== Homo sapiens PKP4 (Plakophilin-4) (entries 1 to 247 of 495) ==

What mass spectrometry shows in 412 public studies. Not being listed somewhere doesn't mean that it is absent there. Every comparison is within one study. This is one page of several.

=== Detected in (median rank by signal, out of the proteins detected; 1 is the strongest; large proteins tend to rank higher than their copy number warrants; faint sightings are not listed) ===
- iPSC-derived retinal pigment epithelium — rank 290 of 7600 (1 study)
- kidney tubules — rank 460 of 5000 (1 study)
- kidney tubulointerstitium — rank 760 of 6800 (1 study)
- temporal cortex — rank 890 of 4800 (2 studies, 660 to 1100)
- COR-L24 cells — rank 1200 of 8500 (1 study)
- CA1 region of hippocampus — rank 1000 of 5300 (1 study)
- iris — rank 750 of 2800 (1 study)
- glomerulus — rank 810 of 2900 (2 studies, 630 to 990)
- D283 Med cells — rank 1500 of 9600 (1 study)
- perirhinal cortex — rank 1100 of 4900 (1 study)
- LS180 cells — rank 1600 of 11000 (1 study)
- craniopharyngioma — rank 950 of 3600 (1 study)
- tumor — rank 1300 of 6200 (1 study)
- prefrontal cortex — rank 1600 of 8500 (1 study)
- motor cortex — rank 1000 of 3000 (1 study)
- retinal pigment epithelium — rank 1600 of 7100 (1 study)
- entorhinal cortex — rank 1300 of 4800 (1 study)
- skin tumor — rank 1600 of 6500 (1 study)
- white matter — rank 1600 of 6900 (1 study)
- glomeruli — rank 1300 of 4000 (2 studies, 1200 to 1400)
- premotor cortex — rank 1300 of 3700 (1 study)
- trophectoderm-like cells — rank 1900 of 8600 (1 study)
- subcutaneous adipose tissue — rank 1300 of 3900 (1 study)
- kidney cortex — rank 1500 of 4600 (2 studies, 880 to 2000)
- small airway — rank 1200 of 2600 (1 study)
- KM12C cells — rank 1900 of 6800 (1 study)
- enteroids — rank 1900 of 6300 (1 study)
- colorectal cancer organoids — rank 1900 of 6300 (2 studies, 350 to 3500)
- KM12L4a cells — rank 1900 of 5600 (1 study)
- kidney — rank 1700 of 4200 (4 studies, 720 to 2000)
- hippocampus — rank 1700 of 4200 (3 studies, 1100 to 1900)
- urothelial cells (Homo sapiens with BK polyomavirus) — rank 2300 of 7500 (1 study)
- urothelial cells — rank 2300 of 7500 (1 study)
- Ishikawa cells — rank 2200 of 6800 (1 study)
- SU.86.86 cells — rank 2400 of 7900 (1 study)
- breast tumor — rank 1900 of 4700 (2 studies, 1800 to 1900)
- BT-20 cells — rank 2500 of 8100 (1 study)
- renal proximal tubular epithelial cells — rank 2400 of 7500 (1 study)
- honeycomb cyst airway — rank 1700 of 3500 (1 study)
- proximal tubular epithelial cells — rank 2300 of 6400 (1 study)
- ARPE-19 cells — rank 2300 of 6600 (2 studies, 1500 to 3100)
- anterior lens capsule — rank 2100 of 5500 (1 study)
- H1299 cells — rank 2500 of 7500 (2 studies, 920 to 4100)
- jejunal enteroids — rank 2400 of 6700 (1 study)
- retina — rank 1900 of 4100 (2 studies, 1300 to 2500)
- JJN-3 cells — rank 2700 of 8400 (1 study)
- renal proximal tubular epithelial cells (Homo sapiens with BK polyomavirus) — rank 2600 of 7500 (1 study)
- MelJuSo cells — rank 2100 of 5000 (2 studies, 1300 to 3000)
- hepatocytes — rank 2200 of 5100 (3 studies, 2100 to 2600)
- soleus muscle — rank 2300 of 5800 (1 study)
- KM12SM cells — rank 2500 of 6700 (1 study)
- valve interstitial cells — rank 2700 of 7600 (1 study)
- H226 cells — rank 1800 of 3100 (1 study)
- cerebellum — rank 1900 of 3800 (3 studies, 1800 to 2400)
- embryoid bodies — rank 2700 of 7200 (1 study)
- DKFZ-BT66 cells — rank 2400 of 5700 (1 study)
- Flp-In T-REx 293 cells — rank 2900 of 8300 (1 study)
- A549 cells (Homo sapiens with Influenza A virus) — rank 3000 of 8600 (1 study)
- HCCLM3 cells — rank 2500 of 5800 (1 study)
- 1321N1 cells — rank 3500 of 11000 (1 study)
- cerebral cortex — rank 2500 of 5500 (4 studies, 1800 to 4000)
- MDA-MB-468 cells — rank 2600 of 6200 (4 studies, 2200 to 4200)
- prostate cancer organoids — rank 2800 of 7100 (1 study)
- patient-derived tumoroids — rank 2800 of 6600 (1 study)
- SK-MEL-28 cells — rank 3600 of 11000 (1 study)
- NCI-H929 cells — rank 3200 of 8500 (1 study)
- liver metastasis — rank 2900 of 7000 (1 study)
- ovarian carcinoma — rank 2300 of 4400 (1 study)
- parietal cortex — rank 2100 of 3700 (1 study)
- kidney tubular epithelial cells — rank 3300 of 9200 (1 study)
- MD55A3 cells — rank 3000 of 7700 (1 study)
- DKFZ-BT40 cells — rank 2600 of 5600 (1 study)
- skeletal muscle fibers — rank 2000 of 3200 (1 study)
- medulla oblongata — rank 1900 of 2900 (1 study)
- ovarian tumor — rank 3000 of 7300 (3 studies, 1600 to 3400)
- middle temporal gyrus — rank 2000 of 3200 (1 study)
- pancreas — rank 2800 of 6300 (2 studies, 1800 to 3800)
- Caco-2 cells — rank 2700 of 6000 (4 studies, 1100 to 3200)
- Caco-2 cells (Homo sapiens with Severe acute respiratory syndrome coronavirus 2) — rank 2600 of 5200 (3 studies, 2100 to 2700)
- sensorimotor cortex — rank 2000 of 3200 (1 study)
- intestinal epithelial cell monolayers — rank 2600 of 5500 (1 study)
- KM12 cells — rank 2700 of 5500 (2 studies, 2500 to 2900)
- N/TERT-1 keratinocytes — rank 3000 of 6900 (1 study)
- colon organoids — rank 3200 of 7500 (1 study)
- LM2 cells — rank 3100 of 7100 (1 study)
- temporal lobe — rank 2300 of 3800 (1 study)
- pancreatic stroma — rank 2700 of 5300 (1 study)
- pancreatic neuroendocrine neoplasm — rank 3100 of 7000 (1 study)
- foreskin fibroblasts — rank 3200 of 7200 (1 study)
- HL-60 cells — rank 2300 of 3800 (1 study)
- frontal cortex — rank 2700 of 5100 (2 studies, 2100 to 3200)
- Calu-3 cells (Homo sapiens with Severe acute respiratory syndrome coronavirus 2) — rank 3200 of 7400 (4 studies, 2500 to 4700)
- HMC3 cells — rank 3400 of 8100 (2 studies, 2600 to 4200)
- TT cells — rank 3400 of 8100 (1 study)
- glioblastoma cells — rank 3500 of 8700 (2 studies, 3300 to 3700)
- thyroid gland — rank 2500 of 4100 (2 studies, 2300 to 2600)
- OV231 cells — rank 3300 of 7200 (1 study)
- HepG2 cells — rank 3400 of 7700 (13 studies, middle half 2700 to 3900)
- MCF7 cells — rank 3400 of 7800 (9 studies, middle half 3000 to 4400)
- Huh7 cells — rank 3400 of 7600 (7 studies, 2300 to 4700)
- heart left ventricle — rank 3200 of 6800 (2 studies, 1300 to 5100)
- exocrine pancreas — rank 3000 of 5800 (2 studies, 2800 to 3100)
- iPSC-derived neurons — rank 3400 of 7500 (2 studies, 1200 to 5600)
- exocrine pancreas parenchyma — rank 3000 of 5900 (1 study)
- HEK293 Flp-In cells — rank 3600 of 8400 (1 study)
- Huh7 cells (Homo sapiens with Severe acute respiratory syndrome coronavirus 2) — rank 3400 of 7600 (1 study)
- HepAD38 cells — rank 2600 of 4400 (1 study)
- substantia nigra — rank 2800 of 5000 (2 studies)
- nasal mucosa — rank 2500 of 4000 (1 study)
- hTERT RPE-1 cells — rank 3500 of 7800 (2 studies, 2100 to 5000)
- occipital cortex — rank 2500 of 3800 (1 study)
- nasal epithelium ALI culture — rank 2600 of 4300 (1 study)
- SK-BR-3 cells — rank 3000 of 5700 (2 studies)
- nasal epithelium ALI culture (Homo sapiens with Severe acute respiratory syndrome coronavirus 2) — rank 2700 of 4300 (1 study)
- brainstem — rank 2600 of 4000 (1 study)
- Hep3B2.1-7 cells — rank 3300 of 6600 (1 study)
- Calu-3 cells — rank 3500 of 7400 (2 studies, 2300 to 4700)
- colon cancer cells — rank 3200 of 6100 (1 study)
- adrenal gland — rank 3400 of 6900 (2 studies, 3300 to 3600)
- HAP1 cells — rank 3500 of 7100 (8 studies, middle half 2800 to 4100)
- colorectal adenoma — rank 3000 of 5200 (2 studies, 2700 to 3200)
- PSN1 cells — rank 3900 of 8900 (1 study)
- colorectal tumor — rank 3700 of 8000 (2 studies, 2100 to 5400)
- pheochromocytoma cells — rank 2500 of 3600 (1 study)
- HT-29 cells — rank 3800 of 8300 (4 studies, 1700 to 4600)
- mammary xenograft tumor (Homo sapiens with Mus musculus) — rank 3800 of 8100 (1 study)
- keratinocytes — rank 2800 of 4300 (1 study)
- hCMEC/D3 cells — rank 3200 of 5500 (2 studies, 1400 to 5000)
- brain — rank 3000 of 5100 (3 studies, 2600 to 3200)
- Huh7 cells (Homo sapiens with MERS coronavirus) — rank 3500 of 6900 (1 study)
- A431 cells — rank 3800 of 8000 (2 studies, 2300 to 5300)
- RCC4 cells — rank 3400 of 6300 (1 study)
- blastocyst — rank 3300 of 5800 (1 study)
- induced pluripotent stem cells — rank 3800 of 7800 (9 studies, middle half 2900 to 3900)
- HaCaT cells — rank 4100 of 9000 (2 studies, 3300 to 5000)
- PEO1 cells — rank 3500 of 6300 (1 study)
- osteosarcoma cells — rank 3700 of 7100 (1 study)
- Merkel cell carcinoma xenograft tumor (Homo sapiens with Mus musculus) — rank 4600 of 11000 (1 study)
- Huh7 cells (Homo sapiens with SARS coronavirus) — rank 3500 of 6500 (1 study)
- OVCAR-8 cells — rank 3500 of 6300 (2 studies, 2900 to 4100)
- KYSE-270 cells — rank 4000 of 8300 (1 study)
- pancreatic islets — rank 3700 of 6900 (1 study)
- 293T cells — rank 3900 of 7600 (1 study)
- SUM159PT cells — rank 3300 of 5600 (1 study)
- low-grade serous ovarian carcinoma cell lines — rank 3300 of 5500 (1 study)
- LS1034 cells — rank 4000 of 7900 (1 study)
- KCNR cells — rank 4200 of 8700 (1 study)
- breast — rank 3600 of 6600 (2 studies, 3300 to 3900)
- 293T cells (Homo sapiens with Severe acute respiratory syndrome coronavirus 2) — rank 3900 of 7600 (1 study)
- cancer cell lines — rank 3800 of 6900 (2 studies, 3200 to 4300)
- T47D cells — rank 3600 of 6200 (2 studies, 2600 to 4600)
- MDA-MB-231-LM2 cells — rank 3400 of 5600 (1 study)
- SW480 cells — rank 4000 of 7900 (5 studies, 2900 to 4600)
- SW620 cells — rank 3700 of 6800 (3 studies, 3000 to 4100)
- HEK293T cells — rank 3900 of 7600 (13 studies, middle half 3700 to 4400)
- A549-ACE2 cells — rank 3600 of 6300 (1 study)
- lung — rank 4500 of 9800 (2 studies, 4100 to 4900)
- A549-ACE2 cells (Homo sapiens with Severe acute respiratory syndrome coronavirus 2) — rank 3600 of 6300 (1 study)
- MDA-MB-231 cells — rank 3700 of 6400 (7 studies, 1300 to 6400)
- MIA PaCa-2 cells — rank 3800 of 7000 (3 studies, 3700 to 4200)
- HEK293 cells — rank 3900 of 7200 (18 studies, middle half 3000 to 4300)
- embryonic stem cells — rank 4100 of 8000 (4 studies, 3200 to 4600)
- cerebral organoids — rank 3400 of 5300 (2 studies, 1900 to 4800)
- VL-17A cells — rank 3600 of 6100 (1 study)
- HCT116 cells — rank 4000 of 7300 (8 studies, middle half 3500 to 4600)
- osteoblasts — rank 3900 of 7100 (1 study)
- giant cell tumor of bone cells — rank 3900 of 7000 (1 study)
- LNCaP AI cells — rank 3800 of 6700 (1 study)
- myocardium — rank 3600 of 6000 (1 study)
- medulloblastoma — rank 4300 of 8200 (1 study)
- T-REx-293 cells — rank 4500 of 8900 (1 study)
- LNCaP cells — rank 3800 of 6400 (4 studies, 2300 to 3900)
- medulloblastoma tumor — rank 4300 of 8300 (1 study)
- cultured cancer cells — rank 4300 of 8300 (1 study)
- A549 cells — rank 4100 of 7300 (12 studies, middle half 3400 to 4500)
- RKO cells — rank 4000 of 7000 (3 studies, 3200 to 4800)
- gastric cancer cell lines — rank 4100 of 7500 (1 study)
- intestinal organoid monolayers (Homo sapiens with microbial community) — rank 3800 of 6300 (1 study)
- prostate cancer cells — rank 4400 of 8400 (2 studies, 3100 to 5600)
- liver spheroids — rank 3700 of 5900 (1 study)
- fibroblasts — rank 4200 of 7600 (1 study)
- esophagus — rank 3700 of 6000 (1 study)
- MCF7 and T47D cells — rank 4200 of 7400 (1 study)
- BT-474 cells — rank 4300 of 7700 (2 studies, 3400 to 5200)
- metastatic pancreatic ductal adenocarcinoma tumor — rank 4100 of 7000 (1 study)
- Mast97 cells — rank 4600 of 8700 (1 study)
- SNU-423 cells — rank 4000 of 6600 (1 study)
- transplanted colon organoids — rank 4100 of 6700 (1 study)
- TIG-3 cells — rank 4100 of 6700 (1 study)
- DLD-1 cells — rank 4400 of 7800 (4 studies, 1800 to 5300)
- HT-1080 cells — rank 4600 of 8500 (2 studies, 4500 to 4800)
- K562 cells — rank 4300 of 7300 (5 studies, 970 to 4800)
- colon goblet cells — rank 4200 of 6800 (1 study)
- bone marrow mesenchymal stem cells — rank 4300 of 7100 (1 study)
- liver sinusoidal endothelial cells — rank 4200 of 6800 (1 study)
- hepatic stellate cells — rank 4100 of 6400 (1 study)
- liver — rank 3800 of 5600 (5 studies, 2700 to 4700)
- NCI-H660 cells — rank 5000 of 9500 (1 study)
- OE33 cells — rank 3800 of 5500 (1 study)
- MCF10A cells — rank 4400 of 7200 (5 studies, 3100 to 4600)
- A-498 cells — rank 4500 of 7400 (1 study)
- cortical organoids — rank 4000 of 6100 (1 study)
- pancreatic tumor — rank 4700 of 8200 (2 studies, 4300 to 5100)
- induced neurons — rank 4600 of 7600 (3 studies, 3600 to 6000)
- H441 cells — rank 4600 of 7700 (2 studies, 4100 to 5100)
- NCI-H292 cells — rank 4100 of 6000 (1 study)
- HUVEC-CS cells — rank 4100 of 5900 (1 study)
- iPSC-derived midbrain progenitor cells — rank 4300 of 6700 (1 study)
- Ewing sarcoma cells — rank 4600 of 7300 (1 study)
- ovarian clear cell carcinoma cells — rank 4200 of 6100 (1 study)
- dermal fibroblasts — rank 4600 of 7200 (2 studies, 3600 to 5600)
- NCI-H1568 cells — rank 4600 of 7200 (1 study)
- lung tumor — rank 4400 of 6800 (2 studies, 4300 to 4600)
- MAST109 cells — rank 5000 of 8700 (1 study)
- mesenchymal stem cells — rank 4700 of 7500 (1 study)
- SKOV3-IP1 cells — rank 4300 of 6300 (1 study)
- jejunal mucosa — rank 4400 of 6400 (1 study)
- OVCAR-3 cells — rank 5100 of 8700 (2 studies, 4400 to 5800)
- HUVEC — rank 5000 of 8500 (1 study)
- SH-SY5Y cells — rank 5200 of 9000 (6 studies, 4100 to 6300)
- BT-549 cells — rank 4800 of 7500 (1 study)
- U2OS cells — rank 4800 of 7600 (7 studies, 1600 to 5600)
- skin organoid epidermis — rank 4600 of 7100 (1 study)
- 22Rv1 cells — rank 4600 of 7000 (2 studies, 4500 to 4800)
- iPSC-derived cardiac cells — rank 4600 of 6800 (1 study)
- Flp-In 293 cells — rank 5000 of 7700 (1 study)
- cultured breast cell line — rank 4800 of 6900 (1 study)
- SNU-C5 cells (Homo sapiens with Escherichia coli) — rank 5500 of 9100 (1 study)
- liver endothelial cells — rank 5300 of 8400 (1 study)
- BLM cells — rank 5100 of 7700 (1 study)
- LP-1 cells — rank 5300 of 8100 (1 study)
- WM239A cells — rank 4900 of 7100 (1 study)
- SNU-C5 cells — rank 5200 of 8000 (1 study)
- PANC-1 cells — rank 5300 of 8200 (2 studies, 4900 to 5800)
- blood outgrowth endothelial cells — rank 5500 of 8300 (1 study)
- endothelial colony forming cells — rank 5500 of 8300 (1 study)
- SW1463 cells — rank 5700 of 8600 (1 study)
- SEM cells — rank 5600 of 8100 (1 study)
- kidney endothelial cells — rank 5900 of 8500 (1 study)
- lung endothelial cells — rank 5900 of 8500 (1 study)
- brain endothelial cells — rank 5900 of 8500 (1 study)
- head and neck squamous cell carcinoma tumor — rank 6200 of 9200 (1 study)

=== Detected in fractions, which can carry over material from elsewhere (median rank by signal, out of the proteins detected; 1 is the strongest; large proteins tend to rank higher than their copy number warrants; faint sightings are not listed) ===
- angular gyrus, sarkosyl-insoluble fraction — rank 260 of 7500 (1 study)
- HEK293 cells, polysome fractions 11-20 — rank 230 of 2300 (1 study)
- ARPE-19 cells, early endosomes — rank 460 of 2600 (1 study)
- retinal pigment epithelium, mitochondria-enriched fraction — rank 630 of 4100 (1 study)
- A549 cells, early endosomes (Homo sapiens with Influenza A virus) — rank 910 of 7400 (1 study)